**Zea mays Clathrin heavy chain (ZEAMMB73_Zm00001d044614) [A0A1D6NPN4]**

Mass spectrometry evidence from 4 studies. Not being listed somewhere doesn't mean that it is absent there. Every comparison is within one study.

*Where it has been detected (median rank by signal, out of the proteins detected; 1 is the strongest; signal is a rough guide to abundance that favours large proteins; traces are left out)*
- leaf	#73 of 1500 (1 study)
- root	#290 of 2200 (3 studies, 45 to 370)

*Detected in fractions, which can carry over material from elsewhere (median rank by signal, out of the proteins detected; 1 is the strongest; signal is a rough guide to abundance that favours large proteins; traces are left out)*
- leaf, depleted of abundant proteins	#450 of 2100 (1 study)

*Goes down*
- PEG osmotic stress vs control in sensitive line, in roots of popcorn maize seedlings of the osmotic-sensitive inbred line 1877-3: quantified only in Sensitive control (n=3)